Title: Proteome of a human induced pluripotent stem cell line (rows 1–333 of 4332)

Human induced pluripotent stem (iPS) cells are reprogrammed from somatic cells and, like embryonic stem cells, can self-renew and give rise to all three germ layers. Whole-cell lysate from one iPS line at passage 32 was digested with trypsin and analysed in triplicate by 8-hour-gradient LC-MS/MS on a two-metre monolithic silica column, without prefractionation.

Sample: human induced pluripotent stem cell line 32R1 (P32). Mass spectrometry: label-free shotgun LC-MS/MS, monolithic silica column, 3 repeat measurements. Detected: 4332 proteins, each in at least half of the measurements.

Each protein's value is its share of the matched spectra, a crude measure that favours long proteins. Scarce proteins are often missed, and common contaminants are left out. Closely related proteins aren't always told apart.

1. ACTB, Actin, cytoplasmic 1	0.99%
2. TUBB, Tubulin beta chain	0.55%
3. ENO1, Alpha-enolase	0.53%
4. PRKDC, DNA-dependent protein kinase catalytic subunit	0.53%
5. FLNA, Filamin-A	0.52%
6. HSP90AB1, Heat shock protein HSP 90-beta	0.52%
7. EEF2, Elongation factor 2	0.52%
8. DYNC1H1, Cytoplasmic dynein 1 heavy chain 1	0.44%
9. FASN, Fatty acid synthase	0.42%
10. CLTC, Clathrin heavy chain 1	0.38%
11. TUBA1B, Tubulin alpha-1B chain	0.38%
12. MYH10, Myosin-10	0.37%
13. HSPA8, Heat shock cognate 71 kDa protein	0.32%
14. GAPDH, Glyceraldehyde-3-phosphate dehydrogenase	0.3%
15. SPTAN1, Spectrin alpha chain, non-erythrocytic 1	0.29%
16. HSPD1, 60 kDa heat shock protein, mitochondrial	0.29%
17. EEF1A1, Elongation factor 1-alpha 1	0.28%
18. FLNB, Filamin-B	0.27%
19. SPTBN1, Spectrin beta chain, non-erythrocytic 1	0.26%
20. UBA1, Ubiquitin-like modifier-activating enzyme 1	0.26%
21. HNRNPK, Heterogeneous nuclear ribonucleoprotein K	0.25%
22. XRCC5, X-ray repair cross-complementing protein 5	0.24%
23. MYH9, Myosin-9	0.24%
24. PKM, Pyruvate kinase PKM	0.24%
25. SNRNP200, U5 small nuclear ribonucleoprotein 200 kDa helicase	0.23%
26. LRPPRC, Leucine-rich PPR motif-containing protein, mitochondrial	0.23%
27. ACTN4, Alpha-actinin-4	0.23%
28. VCP, Transitional endoplasmic reticulum ATPase	0.22%
29. HSP90AA1, Heat shock protein HSP 90-alpha	0.22%
30. DHX9, ATP-dependent RNA helicase A	0.22%
31. PRPF8, Pre-mRNA-processing-splicing factor 8	0.22%
32. TKT, Transketolase	0.21%
33. UGP2, UTP--glucose-1-phosphate uridylyltransferase	0.21%
34. CALR, Calreticulin	0.21%
35. TRIM28, Transcription intermediary factor 1-beta	0.21%
36. VCL, Vinculin	0.2%
37. NASP, Nuclear autoantigenic sperm protein	0.2%
38. ALDOA, Fructose-bisphosphate aldolase A	0.2%
39. USP9X, Ubiquitin carboxyl-terminal hydrolase 9X	0.2%
40. PDIA3, Protein disulfide-isomerase A3	0.2%
41. GANAB, Neutral alpha-glucosidase AB	0.2%
42. PTBP1, Polypyrimidine tract-binding protein 1	0.19%
43. HSPA5, Endoplasmic reticulum chaperone BiP	0.19%
44. NCL, Nucleolin	0.19%
45. HSP90B1, Endoplasmin	0.19%
46. XRCC6, X-ray repair cross-complementing protein 6	0.19%
47. PARP1, Poly [ADP-ribose] polymerase 1	0.19%
48. ATP5F1A, ATP synthase F(1) complex subunit alpha, mitochondrial	0.18%
49. HNRNPM, Heterogeneous nuclear ribonucleoprotein M	0.18%
50. EPRS1, Bifunctional glutamate/proline--tRNA ligase	0.18%
51. HSPA4, Heat shock 70 kDa protein 4	0.18%
52. CAND1, Cullin-associated NEDD8-dissociated protein 1	0.18%
53. UBR4, E3 ubiquitin-protein ligase UBR4	0.18%
54. TOP2A, DNA topoisomerase 2-alpha	0.17%
55. ATP5F1B, ATP synthase F(1) complex subunit beta, mitochondrial	0.17%
56. GCN1, Stalled ribosome sensor GCN1	0.17%
57. ILF3, Interleukin enhancer-binding factor 3	0.17%
58. H4C1, Histone H4	0.17%
59. HSPA9, Stress-70 protein, mitochondrial	0.17%
60. DNMT3B, DNA (cytosine-5)-methyltransferase 3B	0.17%
61. CSE1L, Exportin-2	0.17%
62. PHGDH, D-3-phosphoglycerate dehydrogenase	0.16%
63. SET, Protein SET	0.16%
64. SF3B1, Splicing factor 3B subunit 1	0.16%
65. SND1, Staphylococcal nuclease domain-containing protein 1	0.16%
66. DPYSL2, Dihydropyrimidinase-related protein 2	0.16%
67. XPO1, Exportin-1	0.16%
68. PGK1, Phosphoglycerate kinase 1	0.16%
69. HNRNPA2B1, Heterogeneous nuclear ribonucleoproteins A2/B1	0.16%
70. GTF2I, General transcription factor II-I	0.15%
71. PPIA, Peptidyl-prolyl cis-trans isomerase A	0.15%
72. HNRNPU, Heterogeneous nuclear ribonucleoprotein U	0.15%
73. HNRNPL, Heterogeneous nuclear ribonucleoprotein L	0.15%
74. EZR, Ezrin	0.15%
75. HUWE1, E3 ubiquitin-protein ligase HUWE1	0.15%
76. RANBP2, E3 SUMO-protein ligase RanBP2	0.15%
77. LDHB, L-lactate dehydrogenase B chain	0.15%
78. EIF4A1, Eukaryotic initiation factor 4A-I	0.15%
79. CCT7, T-complex protein 1 subunit eta	0.15%
80. IQGAP1, Ras GTPase-activating-like protein IQGAP1	0.15%
81. MDN1, Midasin	0.15%
82. DDX17, Probable ATP-dependent RNA helicase DDX17	0.15%
83. TLN1, Talin-1	0.15%
84. ILF2, Interleukin enhancer-binding factor 2	0.15%
85. TCP1, T-complex protein 1 subunit alpha	0.14%
86. IPO5, Importin-5	0.14%
87. KRT8, Keratin, type II cytoskeletal 8	0.14%
88. HNRNPA1, Heterogeneous nuclear ribonucleoprotein A1	0.14%
89. ATIC, Bifunctional purine biosynthesis protein ATIC	0.14%
90. DPYSL3, Dihydropyrimidinase-related protein 3	0.14%
91. DDX39B, Spliceosome RNA helicase DDX39B	0.14%
92. CCT5, T-complex protein 1 subunit epsilon	0.14%
93. IARS1, Isoleucine--tRNA ligase, cytoplasmic	0.14%
94. CCT8, T-complex protein 1 subunit theta	0.14%
95. MATR3, Matrin-3	0.14%
96. PCBP1, Poly(rC)-binding protein 1	0.14%
97. NUMA1, Nuclear mitotic apparatus protein 1	0.14%
98. PFN1, Profilin-1	0.14%
99. L1TD1, LINE-1 type transposase domain-containing protein 1	0.14%
100. CCT2, T-complex protein 1 subunit beta	0.13%
101. YWHAE, 14-3-3 protein epsilon	0.13%
102. HNRNPH1, Heterogeneous nuclear ribonucleoprotein H	0.13%
103. SERPINH1, Serpin H1	0.13%
104. CCT3, T-complex protein 1 subunit gamma	0.13%
105. PDIA4, Protein disulfide-isomerase A4	0.13%
106. GDI2, Rab GDP dissociation inhibitor beta	0.13%
107. LMNB1, Lamin-B1	0.13%
108. AARS1, Alanine--tRNA ligase, cytoplasmic	0.13%
109. TPI1, Triosephosphate isomerase	0.13%
110. VIM, Vimentin	0.13%
111. KPNB1, Importin subunit beta-1	0.13%
112. MSH6, DNA mismatch repair protein Msh6	0.13%
113. SRSF1, Serine/arginine-rich splicing factor 1	0.13%
114. KPNA2, Importin subunit alpha-1	0.13%
115. MAP4, Microtubule-associated protein 4	0.13%
116. LARS1, Leucine--tRNA ligase, cytoplasmic	0.13%
117. PSMD1, 26S proteasome non-ATPase regulatory subunit 1	0.12%
118. PLS3, Plastin-3	0.12%
119. LDHA, L-lactate dehydrogenase A chain	0.12%
120. MCM3, DNA replication licensing factor MCM3	0.12%
121. AASS, Alpha-aminoadipic semialdehyde synthase, mitochondrial	0.12%
122. RPL4, Large ribosomal subunit protein uL4	0.12%
123. NPM1, Nucleophosmin	0.12%
124. H3-3A, Histone H3.3	0.12%
125. SHMT2, Serine hydroxymethyltransferase, mitochondrial	0.12%
126. MTHFD1, C-1-tetrahydrofolate synthase, cytoplasmic	0.12%
127. MCM2, DNA replication licensing factor MCM2	0.12%
128. MKI67, Proliferation marker protein Ki-67	0.12%
129. EFTUD2, 116 kDa U5 small nuclear ribonucleoprotein component	0.12%
130. EEF1G, Elongation factor 1-gamma	0.12%
131. PRDX1, Peroxiredoxin-1	0.12%
132. TARS1, Threonine--tRNA ligase 1, cytoplasmic	0.12%
133. DHX15, ATP-dependent RNA helicase DHX15	0.12%
134. CCT4, T-complex protein 1 subunit delta	0.12%
135. HNRNPC, Heterogeneous nuclear ribonucleoproteins C1/C2	0.12%
136. PLEC, Plectin	0.12%
137. P4HB, Protein disulfide-isomerase	0.12%
138. CHD4, Chromodomain-helicase-DNA-binding protein 4	0.12%
139. TPR, Nucleoprotein TPR	0.12%
140. CCT6A, T-complex protein 1 subunit zeta	0.12%
141. WDR1, WD repeat-containing protein 1	0.12%
142. COPA, Coatomer subunit alpha	0.11%
143. SF3B3, Splicing factor 3B subunit 3	0.11%
144. DDX21, Nucleolar RNA helicase 2	0.11%
145. MCM6, DNA replication licensing factor MCM6	0.11%
146. CAD, Multifunctional protein CAD	0.11%
147. SUPT16H, FACT complex subunit SPT16	0.11%
148. RPS4X, Small ribosomal subunit protein eS4, X isoform	0.11%
149. PAICS, Bifunctional phosphoribosylaminoimidazole carboxylase/phosphoribosylaminoimidazole succinocarboxamide synthetase	0.11%
150. EIF3A, Eukaryotic translation initiation factor 3 subunit A	0.11%
151. PSMD2, 26S proteasome non-ATPase regulatory subunit 2	0.11%
152. GART, Trifunctional purine biosynthetic protein adenosine-3	0.11%
153. PPP2R1A, Serine/threonine-protein phosphatase 2A 65 kDa regulatory subunit A alpha isoform	0.11%
154. PGAM1, Phosphoglycerate mutase 1	0.11%
155. ACTN1, Alpha-actinin-1	0.11%
156. MDH2, Malate dehydrogenase, mitochondrial	0.11%
157. RPS3, Small ribosomal subunit protein uS3	0.11%
158. RACK1, Small ribosomal subunit protein RACK1	0.11%
159. AHCY, Adenosylhomocysteinase	0.11%
160. CFL1, Cofilin-1	0.11%
161. PDIA6, Protein disulfide-isomerase A6	0.11%
162. KHSRP, Far upstream element-binding protein 2	0.11%
163. HNRNPA3, Heterogeneous nuclear ribonucleoprotein A3	0.11%
164. AP2B1, AP-2 complex subunit beta	0.11%
165. MCM4, DNA replication licensing factor MCM4	0.1%
166. KRT18, Keratin, type I cytoskeletal 18	0.1%
167. YARS1, Tyrosine--tRNA ligase, cytoplasmic	0.1%
168. HYOU1, Hypoxia up-regulated protein 1	0.1%
169. GARS1, Glycine--tRNA ligase	0.1%
170. ACLY, ATP-citrate synthase	0.1%
171. CKAP5, Cytoskeleton-associated protein 5	0.1%
172. MCM7, DNA replication licensing factor MCM7	0.1%
173. PRDX6, Peroxiredoxin-6	0.1%
174. GMPS, GMP synthase [glutamine-hydrolyzing]	0.1%
175. SLC25A5, ADP/ATP translocase 2	0.1%
176. GPI, Glucose-6-phosphate isomerase	0.1%
177. MSH2, DNA mismatch repair protein Msh2	0.099%
178. PA2G4, Proliferation-associated protein 2G4	0.099%
179. VARS1, Valine--tRNA ligase	0.099%
180. CTNNA1, Catenin alpha-1	0.099%
181. IGF2BP1, Insulin-like growth factor 2 mRNA-binding protein 1	0.099%
182. DDX5, Probable ATP-dependent RNA helicase DDX5	0.099%
183. HEATR1, HEAT repeat-containing protein 1	0.098%
184. FSCN1, Fascin	0.098%
185. DDX1, ATP-dependent RNA helicase DDX1	0.098%
186. MARS1, Methionine--tRNA ligase, cytoplasmic	0.098%
187. H2BC11, Histone H2B type 1-J	0.097%
188. PSIP1, PC4 and SFRS1-interacting protein	0.097%
189. DDX3X, ATP-dependent RNA helicase DDX3X	0.097%
190. HSPA1A, Heat shock 70 kDa protein 1A	0.096%
191. FKBP4, Peptidyl-prolyl cis-trans isomerase FKBP4	0.096%
192. PABPC1, Polyadenylate-binding protein 1	0.095%
193. ANXA5, Annexin A5	0.095%
194. MACF1, Microtubule-actin cross-linking factor 1, isoforms 1/2/3/4/5	0.095%
195. ATP1A1, Sodium/potassium-transporting ATPase subunit alpha-1	0.094%
196. CKB, Creatine kinase B-type	0.094%
197. HNRNPR, Heterogeneous nuclear ribonucleoprotein R	0.094%
198. YWHAZ, 14-3-3 protein zeta/delta	0.094%
199. CLIC4, Chloride intracellular channel protein 4	0.094%
200. RPSA, Small ribosomal subunit protein uS2	0.093%
201. HSD17B4, Peroxisomal multifunctional enzyme type 2	0.093%
202. NUP205, Nuclear pore complex protein Nup205	0.093%
203. VDAC1, Non-selective voltage-gated ion channel VDAC1	0.093%
204. SSB, Lupus La protein	0.092%
205. PHB1, Prohibitin 1	0.092%
206. DDB1, DNA damage-binding protein 1	0.092%
207. IGF2BP3, Insulin-like growth factor 2 mRNA-binding protein 3	0.092%
208. USP7, Ubiquitin carboxyl-terminal hydrolase 7	0.092%
209. HSPH1, Heat shock protein 105 kDa	0.092%
210. EIF5A, Eukaryotic translation initiation factor 5A-1	0.092%
211. RPL6, Large ribosomal subunit protein eL6	0.091%
212. SSRP1, FACT complex subunit SSRP1	0.091%
213. PSAT1, Phosphoserine aminotransferase	0.091%
214. SF3A1, Splicing factor 3A subunit 1	0.091%
215. HK1, Hexokinase-1	0.09%
216. CANX, Calnexin	0.09%
217. RCC2, Protein RCC2	0.09%
218. RPLP0, Large ribosomal subunit protein uL10	0.089%
219. PDCD11, Protein RRP5 homolog	0.089%
220. DARS1, Aspartate--tRNA ligase, cytoplasmic	0.089%
221. MYBBP1A, Myb-binding protein 1A	0.089%
222. RPS2, Small ribosomal subunit protein uS5	0.088%
223. CNDP2, Cytosolic non-specific dipeptidase	0.088%
224. SFPQ, Splicing factor, proline- and glutamine-rich	0.088%
225. MAP1B, Microtubule-associated protein 1B	0.087%
226. RBBP7, Histone-binding protein RBBP7	0.087%
227. TNPO1, Transportin-1	0.087%
228. SMARCA5, SWI/SNF-related matrix-associated actin-dependent regulator of chromatin subfamily A member 5	0.086%
229. GSTP1, Glutathione S-transferase P	0.086%
230. STIP1, Stress-induced-phosphoprotein 1	0.086%
231. PSMC3, 26S proteasome regulatory subunit 6A	0.086%
232. EIF4G1, Eukaryotic translation initiation factor 4 gamma 1	0.086%
233. ECPAS, Proteasome adapter and scaffold protein ECM29	0.085%
234. ADAR, Double-stranded RNA-specific adenosine deaminase	0.085%
235. RPN1, Dolichyl-diphosphooligosaccharide--protein glycosyltransferase subunit 1	0.085%
236. SERBP1, SERPINE1 mRNA-binding protein 1	0.084%
237. RPS3A, Small ribosomal subunit protein eS1	0.084%
238. NPEPPS, Puromycin-sensitive aminopeptidase	0.084%
239. SYNCRIP, Heterogeneous nuclear ribonucleoprotein Q	0.084%
240. PGD, 6-phosphogluconate dehydrogenase, decarboxylating	0.083%
241. PPP1CA, Serine/threonine-protein phosphatase PP1-alpha catalytic subunit	0.083%
242. TUFM, Elongation factor Tu, mitochondrial	0.082%
243. XPO5, Exportin-5	0.081%
244. NES, Nestin	0.081%
245. ATP2A2, Sarcoplasmic/endoplasmic reticulum calcium ATPase 2	0.081%
246. ACACA, Acetyl-CoA carboxylase 1	0.081%
247. PFAS, Phosphoribosylformylglycinamidine synthase	0.08%
248. MCM5, DNA replication licensing factor MCM5	0.08%
249. NAT10, RNA cytidine acetyltransferase	0.08%
250. HNRNPD, Heterogeneous nuclear ribonucleoprotein D0	0.08%
251. EIF3E, Eukaryotic translation initiation factor 3 subunit E	0.08%
252. IPO7, Importin-7	0.08%
253. SLC3A2, Amino acid transporter heavy chain SLC3A2	0.08%
254. RPL3, Large ribosomal subunit protein uL3	0.08%
255. PRPF19, Pre-mRNA-processing factor 19	0.079%
256. NONO, Non-POU domain-containing octamer-binding protein	0.079%
257. RARS1, Arginine--tRNA ligase, cytoplasmic	0.079%
258. UGGT1, UDP-glucose:glycoprotein glucosyltransferase 1	0.079%
259. NARS1, Asparagine--tRNA ligase, cytoplasmic	0.079%
260. CAP1, Adenylyl cyclase-associated protein 1	0.079%
261. GOT2, Aspartate aminotransferase, mitochondrial	0.079%
262. CNN3, Calponin-3	0.079%
263. IMPDH2, Inosine-5'-monophosphate dehydrogenase 2	0.079%
264. UBA2, SUMO-activating enzyme subunit 2	0.078%
265. EIF3B, Eukaryotic translation initiation factor 3 subunit B	0.078%
266. RPL7A, Large ribosomal subunit protein eL8	0.078%
267. ANXA6, Annexin A6	0.077%
268. SERPINB9, Serpin B9	0.077%
269. RPN2, Dolichyl-diphosphooligosaccharide--protein glycosyltransferase subunit 2	0.077%
270. LIN28A, Protein lin-28 homolog A	0.077%
271. ANXA2, Annexin A2	0.076%
272. DBN1, Drebrin	0.076%
273. CCAR2, Cell cycle and apoptosis regulator protein 2	0.076%
274. SMC1A, Structural maintenance of chromosomes protein 1A	0.076%
275. COPG2, Coatomer subunit gamma-2	0.076%
276. SMC3, Structural maintenance of chromosomes protein 3	0.076%
277. RPS12, Small ribosomal subunit protein eS12	0.076%
278. APEX1, DNA repair nuclease/redox regulator APEX1	0.076%
279. HNRNPF, Heterogeneous nuclear ribonucleoprotein F	0.076%
280. NOP56, Nucleolar protein 56	0.075%
281. TRIM71, E3 ubiquitin-protein ligase TRIM71	0.075%
282. CTSC, Dipeptidyl peptidase 1	0.075%
283. DDX18, ATP-dependent RNA helicase DDX18	0.074%
284. FUBP1, Far upstream element-binding protein 1	0.074%
285. GLG1, Golgi apparatus protein 1	0.074%
286. TPM1, Tropomyosin alpha-1 chain	0.074%
287. MSN, Moesin	0.073%
288. SRRM2, Serine/arginine repetitive matrix protein 2	0.073%
289. TJP1, Tight junction protein 1	0.072%
290. ASNS, Asparagine synthetase [glutamine-hydrolyzing]	0.072%
291. C1QBP, Complement component 1 Q subcomponent-binding protein, mitochondrial	0.071%
292. QARS1, Glutamine--tRNA ligase	0.071%
293. USP5, Ubiquitin carboxyl-terminal hydrolase 5	0.071%
294. COPB1, Coatomer subunit beta	0.071%
295. PTBP2, Polypyrimidine tract-binding protein 2	0.07%
296. EIF3C, Eukaryotic translation initiation factor 3 subunit C	0.07%
297. TOP1, DNA topoisomerase 1	0.07%
298. RPS8, Small ribosomal subunit protein eS8	0.069%
299. NOMO2, BOS complex subunit NOMO2	0.069%
300. SMARCC1, SWI/SNF complex subunit SMARCC1	0.069%
301. EIF4A3, Eukaryotic initiation factor 4A-III	0.069%
302. RTN4, Reticulon-4	0.069%
303. HMGB1, High mobility group protein B1	0.069%
304. NUP93, Nuclear pore complex protein Nup93	0.069%
305. SF3B2, Splicing factor 3B subunit 2	0.069%
306. TOP2B, DNA topoisomerase 2-beta	0.069%
307. RIF1, Telomere-associated protein RIF1	0.068%
308. UCHL1, Ubiquitin carboxyl-terminal hydrolase isozyme L1	0.068%
309. PDCD6IP, Programmed cell death 6-interacting protein	0.068%
310. PSMC2, 26S proteasome regulatory subunit 7	0.068%
311. HNRNPUL2, Heterogeneous nuclear ribonucleoprotein U-like protein 2	0.068%
312. PSMD11, 26S proteasome non-ATPase regulatory subunit 11	0.067%
313. RPA1, Replication protein A 70 kDa DNA-binding subunit	0.067%
314. PGRMC1, Membrane-associated progesterone receptor component 1	0.067%
315. RPS7, Small ribosomal subunit protein eS7	0.067%
316. XPOT, Exportin-T	0.067%
317. TMPO, Lamina-associated polypeptide 2, isoform alpha	0.067%
318. ERP29, Endoplasmic reticulum resident protein 29	0.066%
319. CTSD, Cathepsin D	0.066%
320. RPL7, Large ribosomal subunit protein uL30	0.066%
321. KRT19, Keratin, type I cytoskeletal 19	0.066%
322. PRDX2, Peroxiredoxin-2	0.066%
323. EIF3L, Eukaryotic translation initiation factor 3 subunit L	0.066%
324. CYP2S1, Cytochrome P450 2S1	0.066%
325. SMS, Spermine synthase	0.065%
326. ALDH18A1, Delta-1-pyrroline-5-carboxylate synthase	0.065%
327. VDAC2, Non-selective voltage-gated ion channel VDAC2	0.065%
328. PEBP1, Phosphatidylethanolamine-binding protein 1	0.065%
329. FUS, RNA-binding protein FUS	0.065%
330. TRAP1, Heat shock protein 75 kDa, mitochondrial	0.065%
331. LRRC47, Leucine-rich repeat-containing protein 47	0.064%
332. PRMT1, Protein arginine N-methyltransferase 1	0.064%
333. NUP155, Nuclear pore complex protein Nup155	0.064%

The top of the list is dominated by cytoskeletal proteins, glycolytic enzymes, chaperones and translation and splicing factors, as expected for rapidly dividing cells. Fatty acid synthase and TRIM28, a co-repressor involved in maintaining stem-cell chromatin states, rank high. Values are each protein's share of all spectra, not absolute amounts. Spectral counts favour very large proteins such as DNA-PK catalytic subunit and cytoplasmic dynein heavy chain. The three replicates are technical repeats of a single cell line.